RAB33B Ras-related protein Rab-33B, Homo sapiens (entries 1 to 204 of 409)

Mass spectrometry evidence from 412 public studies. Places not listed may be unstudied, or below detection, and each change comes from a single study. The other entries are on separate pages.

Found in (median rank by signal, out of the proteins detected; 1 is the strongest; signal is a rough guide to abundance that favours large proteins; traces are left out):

- KM12SM cells; no. 71 of 6700 (1 study)
- intermediate monocytes; no. 58 of 4100 (1 study)
- A375R cells; no. 90 of 5600 (1 study)
- differentiated neurons; no. 68 of 3200 (1 study)
- neuroepithelial stem cells; no. 74 of 3200 (1 study)
- KM12C cells; no. 180 of 6800 (1 study)
- occipital cortex; no. 150 of 3800 (1 study)
- temporal lobe; no. 150 of 3800 (1 study)
- head and neck squamous cell carcinoma tumor; no. 240 of 9200 (1 study)
- Flp-In 293 cells; no. 230 of 7700 (1 study)
- frontal cortex; no. 170 of 4100 (3 studies, 160 to 4700)
- T-REx-293 cells; no. 270 of 8900 (1 study)
- MelJuSo cells; no. 240 of 6700 (1 study)
- parietal cortex; no. 200 of 3700 (1 study)
- cortical plate; no. 180 of 2600 (1 study)
- placenta; no. 200 of 2500 (1 study)
- brain organoids (Homo sapiens with Oropouche virus); no. 290 of 5200 (1 study)
- motor cortex; no. 230 of 3000 (1 study)
- endometrium; no. 260 of 4000 (1 study)
- medulla oblongata; no. 240 of 2900 (1 study)
- iPSC-derived midbrain progenitor cells; no. 360 of 6700 (1 study)
- ventricular zone; no. 280 of 2600 (1 study)
- iPSC-derived dopaminergic neurons; no. 530 of 8800 (1 study)
- NIH:OVCAR-3 cells; no. 400 of 4900 (1 study)
- Purkinje cells; no. 340 of 3400 (1 study)
- brain; no. 420 of 5100 (2 studies, 280 to 550)
- BT12 cells; no. 280 of 2400 (1 study)
- CHLA-266 cells; no. 320 of 2700 (1 study)
- MEG-01 cells; no. 560 of 7400 (1 study)
- rectal cancer; no. 430 of 4000 (1 study)
- appendix; no. 320 of 2000 (1 study)
- CaOV3 cells; no. 510 of 5000 (1 study)
- H460 cells; no. 600 of 6500 (1 study)
- KURAMOCHI cells; no. 550 of 5100 (1 study)
- seminal vesicle; no. 340 of 1800 (1 study)
- OPM-2 cells; no. 760 of 8100 (1 study)
- adrenal gland; no. 670 of 6300 (3 studies, 260 to 2300)
- IGROV1 cells; no. 640 of 5200 (1 study)
- patient-derived tumoroids; no. 740 of 6600 (1 study)
- articular chondrocytes; no. 780 of 7200 (1 study)
- skin tumor; no. 750 of 6500 (1 study)
- CD8+ CAR-T cells; no. 760 of 6400 (1 study)
- interventricular septum; no. 710 of 5400 (1 study)
- anus; no. 500 of 2600 (1 study)
- anterior lens capsule; no. 780 of 5500 (1 study)
- LP-1 cells; no. 960 of 8100 (1 study)
- OVSAHO cells; no. 760 of 5000 (1 study)
- intestinal organoid monolayers (Homo sapiens with microbial community); no. 870 of 6300 (1 study)
- CD4+ CAR-T cells; no. 830 of 5100 (1 study)
- tonsil; no. 600 of 2200 (1 study)
- NCI-H1975 cells; no. 1200 of 7900 (1 study)
- dentate gyrus; no. 950 of 4900 (1 study)
- BLM cells; no. 1200 of 7700 (1 study)
- Merkel cell carcinoma xenograft tumor (Homo sapiens with Mus musculus); no. 1500 of 11000 (1 study)
- SK-MEL-147 cells; no. 1300 of 8000 (1 study)
- KM12 cells; no. 1200 of 6700 (1 study)
- NCI-H292 cells; no. 650 of 2000 (1 study)
- B cells; no. 670 of 2000 (1 study)
- CD8+ T cells; no. 700 of 2100 (1 study)
- H1299 cells; no. 1300 of 7500 (2 studies, 590 to 2100)
- SK-MEL-2 cells; no. 1400 of 8000 (1 study)
- NCI-H2030 cells; no. 1400 of 7900 (1 study)
- ES-2 cells; no. 1100 of 4800 (1 study)
- A431 cells; no. 1500 of 7900 (1 study)
- breast tumor; no. 1200 of 4900 (3 studies, 670 to 4300)
- endothelial cells; no. 540 of 1000 (1 study)
- iPSC-derived astrocytes; no. 1500 of 6800 (4 studies, 180 to 4400)
- MFM223 and MDA-MB-231 cells; no. 1600 of 6900 (1 study)
- pelvis bone marrow; no. 1400 of 5500 (1 study)
- blood outgrowth endothelial cells; no. 1800 of 8300 (1 study)
- prostate cancer organoids; no. 1700 of 7100 (1 study)
- ovary; no. 1200 of 3600 (2 studies, 150 to 2300)
- skull; no. 1500 of 5100 (1 study)
- MO3.13 cells; no. 830 of 1500 (2 studies, 780 to 890)
- T cells; no. 1200 of 3200 (2 studies, 890 to 1500)
- blood neutrophils; no. 1400 of 4000 (7 studies, 180 to 1600)
- keratinocytes; no. 1400 of 4400 (2 studies, 690 to 2200)
- CD4+ T cells; no. 1900 of 7700 (1 study)
- neutrophils; no. 1200 of 3200 (3 studies, 810 to 1400)
- H441 cells; no. 1900 of 7700 (2 studies, 1400 to 2500)
- testis; no. 980 of 2000 (1 study)
- substantia nigra; no. 1600 of 5200 (1 study)
- MUTZ-3 cells; no. 1400 of 4200 (1 study)
- aortic endothelial cells; no. 2100 of 8600 (1 study)
- thyroid; no. 1100 of 2200 (1 study)
- pancreatic β-like cell spheroids; no. 1100 of 2400 (1 study)
- cardiac endothelial cells; no. 2200 of 8400 (1 study)
- induced hepatocytes; no. 1800 of 5900 (1 study)
- kidney endothelial cells; no. 2200 of 8500 (1 study)
- brain endothelial cells; no. 2300 of 8500 (1 study)
- pelvis; no. 1800 of 5400 (1 study)
- lung endothelial cells; no. 2300 of 8500 (1 study)
- vertebra; no. 1900 of 5700 (1 study)
- temporal cortex; no. 1800 of 4800 (2 studies, 1500 to 2100)
- pancreatic islets; no. 2100 of 6900 (1 study)
- IMR-90 cells; no. 2200 of 7500 (1 study)
- JHOC-5 cells; no. 2100 of 6900 (2 studies, 720 to 3500)
- liver endothelial cells; no. 2400 of 8400 (1 study)
- cerebral organoids; no. 2300 of 7700 (2 studies, 810 to 3800)
- pancreatic cancer cells; no. 2200 of 7000 (2 studies, 1000 to 3400)
- cerebellum; no. 1600 of 3700 (3 studies, 170 to 1700)
- hepatic progenitor cells; no. 1600 of 3400 (1 study)
- thoracic aorta; no. 2200 of 6800 (1 study)
- synovial membrane; no. 2300 of 7000 (1 study)
- hCMEC/D3 cells; no. 2100 of 5500 (2 studies, 2000 to 2100)
- colorectal cancer organoids; no. 2200 of 6400 (1 study)
- hepatocyte-like cells; no. 1600 of 3300 (1 study)
- prostate cancer cells; no. 2800 of 9600 (1 study)
- 22Rv1 cells; no. 2400 of 7000 (2 studies, 1500 to 3400)
- NCI-H660 cells; no. 2900 of 9500 (1 study)
- cerebral cortex; no. 2200 of 5200 (2 studies, 1800 to 2600)
- heart; no. 1700 of 3100 (2 studies, 510 to 2900)
- sputum; no. 1500 of 2600 (1 study)
- astrocytes; no. 1500 of 2400 (1 study)
- LNCaP cells; no. 2700 of 7700 (2 studies, 2500 to 2900)
- liver; no. 2100 of 4800 (10 studies, middle half 870 to 3200)
- heart left ventricle; no. 2300 of 5600 (2 studies, 340 to 4300)
- HEK293 cells; no. 2700 of 7500 (15 studies, middle half 700 to 4600)
- melanoma; no. 2500 of 6100 (2 studies, 450 to 4500)
- Ramos cells; no. 2600 of 6700 (2 studies, 860 to 4400)
- HCT-15 cells; no. 2500 of 5900 (2 studies, 1100 to 3900)
- myocardium; no. 2500 of 6000 (1 study)
- gingival crevicular fluid (Homo sapiens with microbial community); no. 1600 of 2500 (1 study)
- Huh7 cells; no. 2800 of 7500 (8 studies, middle half 2400 to 3900)
- white matter; no. 2400 of 5200 (2 studies, 580 to 4200)
- adipose tissue mast cells; no. 1800 of 3000 (1 study)
- SW480 cells; no. 2800 of 6900 (5 studies, 150 to 5600)
- cortical organoids; no. 2700 of 6100 (1 study)
- pancreas; no. 2700 of 6300 (2 studies, 1800 to 3600)
- A673 cells; no. 2800 of 6300 (1 study)
- BE(2)-C cells; no. 3000 of 7400 (1 study)
- umbilical vein endothelial cells; no. 2700 of 5900 (3 studies, 2300 to 3100)
- skin mast cells; no. 1900 of 2900 (1 study)
- Jurkat cells; no. 3100 of 7500 (5 studies, 1000 to 4800)
- endothelial colony forming cells; no. 3300 of 8300 (1 study)
- blood; no. 2100 of 3400 (1 study)
- NB1 cells; no. 3300 of 8300 (2 studies, 2600 to 3900)
- skin; no. 2600 of 5400 (1 study)
- MAST109 cells; no. 3400 of 8700 (1 study)
- hepatocytes; no. 2600 of 5100 (3 studies, 2500 to 2800)
- LX-2 cells; no. 3100 of 7300 (2 studies, 2600 to 3500)
- Flp-In T-REx 293 cells; no. 3300 of 8300 (1 study)
- LS174T cells; no. 2800 of 6000 (1 study)
- iPSC-derived cardioids; no. 2500 of 4600 (1 study)
- germinal vesicle oocytes; no. 2900 of 6000 (1 study)
- Mast97 cells; no. 3500 of 8700 (1 study)
- exocrine pancreas; no. 2900 of 5800 (2 studies, 2600 to 3200)
- NCI-H23 cells; no. 2800 of 5400 (2 studies, 1400 to 4200)
- HUVEC; no. 3300 of 7500 (4 studies, 2500 to 4000)
- PC-3 cells; no. 3200 of 7200 (4 studies, 2100 to 3600)
- cardiac organoids; no. 3100 of 6600 (1 study)
- QBI-293 cells; no. 3200 of 7000 (1 study)
- HepG2 cells; no. 3400 of 7700 (11 studies, middle half 2200 to 3900)
- subcutaneous adipose tissue; no. 2700 of 4800 (2 studies, 2500 to 2900)
- iPSC-derived midbrain dopaminergic neurons; no. 3200 of 6800 (2 studies, 2700 to 3600)
- aortic smooth muscle cells; no. 2800 of 5300 (1 study)
- SaOS-2 cells; no. 2800 of 5400 (2 studies, 1900 to 3800)
- brain microvascular endothelial cells; no. 2700 of 4900 (3 studies, 970 to 3100)
- dermal microvascular endothelial cells; no. 3100 of 6500 (1 study)
- N/TERT-1 keratinocytes; no. 3200 of 6900 (1 study)
- colorectal adenoma; no. 3200 of 6300 (2 studies, 2900 to 3400)
- peripheral blood mononuclear cells; no. 3100 of 6100 (4 studies, 160 to 4200)
- glioblastoma; no. 3700 of 8300 (2 studies, 1700 to 5600)
- proximal tubular epithelial cells; no. 3200 of 6400 (1 study)
- vertebra bone marrow; no. 3000 of 5400 (1 study)
- MV4-11 cells; no. 3600 of 8100 (2 studies, 2900 to 4400)
- primary hepatocytes; no. 3000 of 5400 (2 studies, 2900 to 3100)
- KCNR cells; no. 3800 of 8700 (1 study)
- iPSC-derived cortical neurons; no. 2800 of 4600 (1 study)
- osteoblasts; no. 3500 of 7100 (1 study)
- EA.hy926 cells; no. 3600 of 7900 (2 studies, 3300 to 4000)
- ovarian tumor; no. 3900 of 8900 (1 study)
- SNU-387 cells; no. 3300 of 6300 (2 studies, 3100 to 3400)
- coronary artery endothelial cells; no. 2900 of 4800 (1 study)
- brainstem; no. 2600 of 4000 (1 study)
- neural stem cells; no. 3800 of 8400 (2 studies, 2100 to 5500)
- microglia; no. 3500 of 7200 (1 study)
- MDA-MB-231 cells; no. 3300 of 6400 (8 studies, middle half 1300 to 4300)
- MIA PaCa-2 cells; no. 3500 of 6800 (3 studies, 3400 to 4000)
- lentoid bodies; no. 3900 of 8700 (1 study)
- sperm; no. 3400 of 6300 (2 studies, 2300 to 4400)
- iPSC-derived macrophages; no. 3600 of 7200 (2 studies, 1700 to 5500)
- SH-SY5Y cells; no. 3900 of 8600 (8 studies, middle half 3100 to 4700)
- Huh7 cells (Homo sapiens with SARS coronavirus); no. 3400 of 6500 (1 study)
- lung tumor; no. 3500 of 6800 (2 studies, 3000 to 4000)
- induced neurons; no. 3800 of 8000 (2 studies, 3600 to 4100)
- liver spheroids; no. 3300 of 5900 (1 study)
- skull bone marrow; no. 2800 of 4300 (1 study)
- mammary xenograft tumor (Homo sapiens with Mus musculus); no. 3900 of 8100 (1 study)
- HEK293T cells; no. 3700 of 7300 (10 studies, middle half 1700 to 4900)
- neural progenitor cells; no. 3800 of 7500 (2 studies, 2600 to 5000)
- skin fibroblasts; no. 3800 of 7300 (2 studies, 3100 to 4500)
- medulloblastoma; no. 4100 of 8200 (1 study)
- monocyte-derived macrophages; no. 3200 of 5000 (2 studies, 2700 to 3700)
- LS180 cells; no. 4700 of 11000 (1 study)
- medulloblastoma tumor; no. 4100 of 8300 (1 study)
- D283 Med cells; no. 4500 of 9600 (1 study)
- DLD-1 cells; no. 4300 of 8900 (3 studies, 4200 to 4600)
- kidney; no. 3700 of 6400 (1 study)
- 2-cell embryo; no. 3600 of 6100 (1 study)
- dermal fibroblasts; no. 3500 of 5900 (5 studies, 91 to 5600)
- fibroblasts; no. 4000 of 7500 (2 studies, 3200 to 4700)
- lymphoma cell lines; no. 4400 of 9100 (1 study)
- iPSC-derived neurons; no. 3800 of 6900 (3 studies, 640 to 4500)